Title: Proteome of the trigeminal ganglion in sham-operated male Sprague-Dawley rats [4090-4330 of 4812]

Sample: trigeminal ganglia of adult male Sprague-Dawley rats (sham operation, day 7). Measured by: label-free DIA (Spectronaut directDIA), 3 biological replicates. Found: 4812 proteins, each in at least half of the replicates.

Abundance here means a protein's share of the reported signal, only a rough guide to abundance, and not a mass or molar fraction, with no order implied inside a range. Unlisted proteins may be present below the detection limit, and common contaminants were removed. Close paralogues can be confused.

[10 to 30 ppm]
gene	protein id
A0A0G2JUA8	A0A0G2JUA8
A0A0H2UI14	A0A0H2UI14
A0A8I5ZKI4	A0A8I5ZKI4
A0A8I5ZU99	A0A8I5ZU99
A0A8I5ZWY7	A0A8I5ZWY7
A0A8I6A9K9	A0A8I6A9K9
A0A8I6AD19	A0A8I6AD19
Abcb10	A0A8I6ATQ1
Abcb6	O70595
Abi3bp	A0A8I6A422
Actn2	A0A8I5ZN92
Actr3b	A0A8I6A7C9
Adgrg6	A0A0G2JST1
Adissp	Q4KM45
Agap1	A0A0G2K847
Agmo	A0JPQ8
Ago3	A0A8I6A234
Aif1	P55009
Akain1	A0A0G2JY13
Amdhd2	Q5BJY6
Ankmy2	A0A0G2K8N6
Ap3m2	P53678
Apba2	O35431
Aplp2	P15943
Arhgdib	A0A8I5ZXI2
Arl6	A0A8I6G6V6
Arrdc1	B0BNL6
Asah2	Q91XT9
Atp11a	A0A0G2K8V1
Aup1	A1L134
Babam2	Q6P7Q1
Bbs2	A0A8I6A3J2
Bid	Q9JLT6
Braf	A0A8I6ADL5
C10h17orf75	D3ZEJ9
Camsap3	A0A8I6AFS8
Cand2	Q9R0L4
Caskin2	D4A9T0
Ccdc51	Q5PPN7
Cdc123	Q62834
Cdh11	F1MAH6
Cdh19	F7FIC1
Chadl	F1LVK3
Chn1	A0A8I5ZU15
Chp2	Q810D1
Clcc1	Q9WU61
Clcn3	P51792
Clptm1l	D4A416
Cmtm5	A0A096MJN8
Cog3	A0A8I6ABS2
Col4a6	A0A0G2K601
Colec12	Q4V885
Cope	A0A0U1RRT4
Cpn2	F1LQT4
Cpne2	A0A0G2K0K1
Cpsf1	A0A0G2JYV2
Cracd	D4A5F4
Crtc2	Q3LRZ1
Crybb1	P02523
Csdc2	Q63430
Ctdp1	A0A0G2K0J7
D3ZV91	D3ZV91
D4ACS9	D4ACS9
Dapk3	O88764
Dennd5a	G3V7Q0
Depdc5	A0A8I5YBC5
Dgki	F1MAB7
Dmwd	F1M3D2
Dnaaf5	G3V943
Dnajc16	Q5FVM7
Dtymk	A0A8I6AFQ3
Dus3l	Q3KRC5
Dvl1	Q9WVB9
Edc3	F1M7Z1
Efemp1	O35568
Eif2d	Q5PPG7
Elavl2	Q8CH84
Emc8	Q5FVL2
ENSRNOG00000068861	D3ZGB2
Eppk1	A0A8I6AHY5
Eps8	F1M3L7
Exosc10	D4A1X2
Exosc9	Q4QR75
F10	Q63207
Fadd	Q8R2E7
Fam219a	D4AAI7
Fam50a	G3V9M8
Fbxo41	A0A0G2K9A9
Fen1	Q5XIP6
Fndc3a	A0A8I5ZVT2
Frg1	A0A8I6ABR2
Gad2	Q05683
Gatad2b	A0A0G2JZR6
Gba2	Q5M868
Gemin5	D3ZGD0
Gfra2	A0A8I6B3J9
Gldc	A0A8I6AWV3
Glmn	A0A0G2K255
Gna12	Q63210
Golga2	Q62839
Gpaa1	A0A8I6A119
Gpr158	D4A6L0
Gpt2	A0A0G2JV84
Gramd4	A0A8I6A0A6
Habp4	A1L1K8
Hax1	Q7TSE9
Hcn4	Q9JKA7
Hecw1	A0A8I5ZQP0
Hmgcl	P97519
Hmgn5	B4F777
Hspa14	Q6AYB4
Iqcb1	A0A8I5ZLP5
Jam2	A0A8I6ANZ9
Kcnj13	O70617
Kif1c	O35787
Kpna4	F7FQB8
Lamc3	A0A0G2K023
Lifr	O70535
Lrrc1	A0A8I5ZR64
Luc7l1	A0A8I6A458
Luc7l3	A0A8I5ZVZ0
Ly6h	A0A096MJ69
Maged2	Q3B7U1
Mapk11	A0A0G2KB06
Miga2	A0A0G2KAE6
Mpp3	O88954
Mrps7	Q5I0K8
Mtrex	A0A8I5Y1Z8
Myo1a	Q62774
Naa20	A0A8I6AUK2
Nckap1l	A0A0G2JUF9
Nek1	A0A0G2K5C7
Nelfb	D4ACV0
Nf2	Q63648
Nlgn2	Q62888
Nmi	A0A8I6A371
Nmrk1	Q6AY91
Nup133	A0A8I6A4B0
Nup153	P49791
Nup54	P70582
Ormdl3	Q6QI25
Osbpl9	A0A8I5ZT38
P2ry12	Q9EPX4
Pakap	A0A8I5Y1X4
Pals1	B4F7E7
Parp12	D4A3V3
Parp14	F1LZ05
Patj	F1MAD2
Pclo	Q9JKS6
Pex16	A0A0G2JV14
Phykpl	A0A0G2K1L2
Pip4k2c	O88370
Pld1	P70496
Plekhg1	D4AE81
Plod3	Q5U367
Pm20d2	D4AAB5
Pnn	A0A8I6AKS0
Pnpla2	P0C548
Polr1c	A6JIS7
Ppfibp2	A0A0G2K383
Ppp1r12b	A0A8I6A534
Ppp1r13b	A0A0G2KB61
Ppp1r1c	D3ZSW2
Ppp1r8	A6ISV1
Pptc7	D4A520
Prex2	A0A0G2KA11
Pten	O54857
Rab1b	P10536
Rab8b	P70550
Rabgap1l	A0A8I6G9C0
Ranbp6	D4A634
Rb1cc1	A0A8I6AIK3
Rbms1	Q5PQP1
Rcsd1	A0A0G2K7I4
Reps2	A0A0G2K1L4
Retreg1	Q5FVM3
Rgs10	P49806
Rgs7	P49803
Rint1	A0A8I5ZVY6
Rpl37a	P61515
Sart1	Q5XIW8
Scaf4	A0A8L2QMU1
Scg2	P10362
Scgb2a2	P02780
Scly	Q68FT9
Sec24d	G3V9S9
Sema3b	D3ZHJ3
Sepsecs	A6IJH3
Serinc1	M0R5C9
Sf3b5	D4A5T1
Sfr1	A0A0H2UHK0
Sgsm1	A0A8I5ZYM5
Shpk	A6HGI8
Shtn1	A0MZ67
Slc29a3	Q80WK7
Slc7a8	Q9WVR6
Slc8a1	Q01728
Sltm	A0A0G2K904
Smarcd1	A0A8I6AJE1
Smpd3	O35049
Snrpb2	A0A8I6GAM2
Snrpf	D4AAT4
Sod3	Q08420
Son	A0A8I6A372
Spata13	A0A8I6ACW7
Spock2	A0A0G2K946
Srgap1	A0A8I5ZJB2
Srxn1	A0A8I5ZLX4
Stim2	A0A8I6A6S4
Stx1a	P32851
Sun1	A0A0G2K016
Supt5h	A0A1W2Q689
Tanc2	F1LTE0
Tap2	P36372
Tapt1	A0A8I6A632
Tgfb1i1	Q99PD6
Tmf1	A0A0G2JYB3
Tp53rka	D3ZL21
Tra2a	A0A8I5ZXL0
Trim67	D3ZTX1
Tspan14	A0A8I6GG14
Ttbk1	A0A0G2JTK1
Ttc39c	Q0VGK2
Tulp3	A0A8I6A9V4
U2surp	A0A8I5ZXP5
Ubap1	Q5XIS7
Ufsp2	Q5XIB4
Unc119b	A0A0G2K351
Uqcc1	A0A8I5ZKC3
Usp25	A0A8I5ZPF8
Vps8	A0A8I5XWN5
Wdfy2	A0A0G2K8S4
Wdr41	A0A8I5ZYE1
Wdr81	D4A929
Wdr82	A0A8I6AN51
Xpnpep3	B5DEQ3
Xpot	A0A8I5ZT11
Yars2	Q5I0L3
Zc2hc1a	A0A0G2K782
Zfand2b	Q4KLG9
Zmat2	A0A8I6A401